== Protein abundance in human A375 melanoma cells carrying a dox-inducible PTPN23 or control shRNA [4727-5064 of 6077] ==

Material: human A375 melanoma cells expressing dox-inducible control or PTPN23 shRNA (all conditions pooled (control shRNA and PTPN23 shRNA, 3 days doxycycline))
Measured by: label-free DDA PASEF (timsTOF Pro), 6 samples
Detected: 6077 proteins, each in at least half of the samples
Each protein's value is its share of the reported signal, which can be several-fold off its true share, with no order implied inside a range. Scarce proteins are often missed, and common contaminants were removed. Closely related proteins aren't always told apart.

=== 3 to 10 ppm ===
symbol,protein id
ABAT,P80404
ABHD17C,Q6PCB6
ACAP2,Q15057
ACTR5,Q9H9F9
ADIPOR1,Q96A54
AGO3,Q9H9G7
AKAP10,O43572
AKAP11,Q9UKA4
AKAP13,Q12802
AKR1B15,C9JRZ8
ALAS1,P13196
ALG3,Q92685
ALKBH4,Q9NXW9
AMMECR1,Q9Y4X0
ANAPC10,Q9UM13
ANKRD40,Q6AI12
ANKRD54,Q6NXT1
ANTXR1,Q9H6X2
AP4B1,Q9Y6B7
ARFRP1,Q13795
ARG2,P78540
ARHGEF6,Q15052
ARID1B,Q8NFD5
ARL13B,Q3SXY8
ARL6,Q9H0F7
ARMCX3,Q9UH62
ARNT,P27540
ASAP1,Q9ULH1
ASDURF,L0R819
ATG13,O75143
ATP11C,Q8NB49
ATP13A2,Q9NQ11
ATP5MJ,P56378
ATP6V0A2,Q9Y487
AURKA,O14965
BCKDK,O14874
BCS1L,Q9Y276
BORCS5,Q969J3
BUB1B,O60566
C15orf40,Q8WUR7
C18orf21,Q32NC0
C19orf53,Q9UNZ5
C2CD2L,O14523
CA5B,Q9Y2D0
CAAP1,Q9H8G2
CASKIN2,Q8WXE0
CCNA2,P20248
CDC42EP3,Q9UKI2
CDCA5,Q96FF9
CDK13,Q14004
CDK16,Q00536
CDK5RAP1,Q96SZ6
CDKN2AIPNL,Q96HQ2
CENPK,Q9BS16
CEP131,Q9UPN4
CHAC2,Q8WUX2
CHCHD4,Q8N4Q1
CISD3,P0C7P0
CLIC5,Q9NZA1
CLP1,Q92989
CNOT11,Q9UKZ1
CNOT8,Q9UFF9
COQ6,Q9Y2Z9
COQ8A,Q8NI60
COX17,Q14061
CPSF4,O95639
CRTC1,Q6UUV9
CRYZL1,O95825
CSNK1G1,Q9HCP0
CUL7,Q14999
CUSTOS,Q96C57
CXXC1,Q9P0U4
CYTH1,Q15438
DAG1,Q14118
DCAKD,Q8WVC6
DDX11L8,A8MPP1
DENND10,Q8TCE6
DHRS7,Q9Y394
DICER1,Q9UPY3
DMAC2,Q9NW81
DNAJB4,Q9UDY4
DOCK4,Q8N1I0
DPAGT1,Q9H3H5
DPH6,Q7L8W6
DPP7,Q9UHL4
DSTYK,Q6XUX3
DVL2,O14641
DYNLL2,Q96FJ2
ECM1,Q16610
EHBP1,Q8NDI1
EIF4A2,Q14240
ELOVL1,Q9BW60
ENDOG,Q14249
ERBB3,P21860
ERO1B,Q86YB8
EXOG,Q9Y2C4
FAHD2A,Q96GK7
FBXO30,Q8TB52
FBXO38,Q6PIJ6
FBXO7,Q9Y3I1
FKBP7,Q9Y680
FLCN,Q8NFG4
FLYWCH2,Q96CP2
FNDC3B,Q53EP0
FNTB,P49356
FOXJ3,Q9UPW0
FOXK2,Q01167
GALNT1,Q10472
GALNT10,Q86SR1
GAS7,O60861
GGA1,Q9UJY5
GLRX2,Q9NS18
GPR107,Q5VW38
GPS2,Q13227
GPX8,Q8TED1
GTF2H1,P32780
HABP4,Q5JVS0
HAUS2,Q9NVX0
HDAC3,O15379
HEATR6,Q6AI08
HEBP1,Q9NRV9
HLA-DMB,P28068
HLA-E,P13747
HMMR,O75330
HNRNPCL2,B2RXH8
HOXA5,P20719
HSP90AA4P,Q58FG1
HYI,Q5T013
IFI35,P80217
INCENP,Q9NQS7
INO80C,Q6PI98
INO80E,Q8NBZ0
INTS12,Q96CB8
IP6K1,Q92551
ISCA1,Q9BUE6
ITGB8,P26012
JAK1,P23458
KCNAB2,Q13303
KEAP1,Q14145
KIF1B,O60333
KIF20A,O95235
KIF21A,Q7Z4S6
KLF5,Q13887
KRAS,P01116
LAMB2,P55268
LDAH,Q9H6V9
LENG1,Q96BZ8
LOXL2,Q9Y4K0
LPGAT1,Q92604
LRP10,Q7Z4F1
LYRM2,Q9NU23
LZTS2,Q9BRK4
MAGED1,Q9Y5V3
MAP1A,P78559
MAP2K6,P52564
MAPK9,P45984
MATK,P42679
MB21D2,Q8IYB1
MBD2,Q9UBB5
MCUR1,Q96AQ8
MED28,Q9H204
MED9,Q9NWA0
METTL5,Q9NRN9
METTL9,Q9H1A3
MFN1,Q8IWA4
MFSD5,Q6N075
Mgu,P10746
MIA2,Q96PC5
MIER1,Q8N108
MIS18A,Q9NYP9
MOB2,Q70IA6
MRPL30,Q8TCC3
MRPL35,Q9NZE8
MRPL42,Q9Y6G3
MRPS11,P82912
MRPS14,O60783
MT-ND1,P03886
MTF2,Q9Y483
MTG1,Q9BT17
MTMR2,Q13614
MUL1,Q969V5
MYD88,Q99836
MZT1,Q08AG7
NAA80,Q93015
NAT14,Q8WUY8
NBR1,Q14596
NCBP2AS2,Q69YL0
NCKAP5L,Q9HCH0
NCOR1,O75376
NEK6,Q9HC98
NEU1,Q99519
NEXN,Q0ZGT2
NHEJ1,Q9H9Q4
NKTR,P30414
NRSN2,Q9GZP1
NSD3,Q9BZ95
NSMAF,Q92636
NT5DC3,Q86UY8
OPA3,Q9H6K4
P3H4,Q92791
PAK1,Q13153
PAN3,Q58A45
PANK2,Q9BZ23
PAPOLG,Q9BWT3
PARP2,Q9UGN5
PCCA,P05165
PCDHGA6,Q9Y5G7
PCF11,O94913
PDE6D,O43924
PDXP,Q96GD0
PEDS1,A5PLL7
PHACTR4,Q8IZ21
PHKA2,P46019
PHKG2,P15735
PISD,Q9UG56
PKP3,Q9Y446
PLA2G4A,P47712
PLPP1,O14494
PLPP6,Q8IY26
PMS2,P54278
PNMA8A,Q86V59
POLR3K,Q9Y2Y1
PPCDC,Q96CD2
PPIL2,Q13356
PPP2R3A,Q06190
PPP2R5A,Q15172
PRKAR1B,P31321
PRORP,O15091
PTPRJ,Q12913
RAB24,Q969Q5
RAB27B,O00194
RAB38,P57729
RABAC1,Q9UI14
RAD51AP1,Q96B01
RALB,P11234
RALGAPB,Q86X10
RBM33,Q96EV2
RBM4B,Q9BQ04
RBMX2,Q9Y388
RC3H1,Q5TC82
RDH10,Q8IZV5
RHOT1,Q8IXI2
RMDN2,Q96LZ7
RXRA,P19793
SAC3D1,A6NKF1
SASH1,O94885
SAV1,Q9H4B6
SBF1,O95248
SCAMP1,O15126
SCLY,Q96I15
SCML2,Q9UQR0
SCO2,O43819
SDSL,Q96GA7
SENP1,Q9P0U3
SHQ1,Q6PI26
SIKE1,Q9BRV8
SIRT1,Q96EB6
SKA1,Q96BD8
SKP2,Q13309
SLC16A3,O15427
SLC1A3,P43003
SLC25A17,O43808
SLC25A19,Q9HC21
SLC35G2,Q8TBE7
SLC37A4,O43826
SLC38A1,Q9H2H9
SMYD2,Q9NRG4
SNAPC1,Q16533
SNTB1,Q13884
SNX8,Q9Y5X2
SP3,Q02447
SPNS1,Q9H2V7
STAM2,O75886
STK39,Q9UEW8
SUDS3,Q9H7L9
SUOX,P51687
TAF5L,O75529
TAP1,Q03518
TBC1D23,Q9NUY8
TCF25,Q9BQ70
TCP11L1,Q9NUJ3
TFCP2,Q12800
TFE3,P19532
TIMM21,Q9BVV7
TIMM23,O14925
TIPIN,Q9BVW5
TLN2,Q9Y4G6
TMEM192,Q8IY95
TMEM30A,Q9NV96
TMT1B,Q6UX53
TMTC2,Q8N394
TNS2,Q63HR2
TOM1,O60784
TOM1L1,O75674
TONSL,Q96HA7
TOP3A,Q13472
TOPBP1,Q92547
TPRG1L,Q5T0D9
TRAM2,Q15035
TRAPPC1,Q9Y5R8
TRIM27,P14373
TRIM41,Q8WV44
TRIM56,Q9BRZ2
TRIT1,Q9H3H1
TSPAN13,O95857
TSR3,Q9UJK0
TTK,P33981
TTPAL,Q9BTX7
TUBA8,Q9NY65
TUBB2B,Q9BVA1
TXNRD2,Q9NNW7
UBAC2,Q8NBM4
UBE2L6,O14933
UBE2V2,Q15819
UCKL1,Q9NWZ5
UPP1,Q16831
USF1,P22415
USP3,Q9Y6I4
USP32,Q8NFA0
VEZF1,Q14119
VPS13A,Q96RL7
VPS26C,O14972
VPS37A,Q8NEZ2
VPS41,P49754
VRK2,Q86Y07
WASF1,Q92558
WDFY1,Q8IWB7
WDR13,Q9H1Z4
WDR41,Q9HAD4
WDR89,Q96FK6
WFS1,O76024
WWP2,O00308
YOD1,Q5VVQ6
ZBTB7A,O95365
ZFAND5,O76080
ZFAND6,Q6FIF0
ZNF579,Q8NAF0
ZNF592,Q92610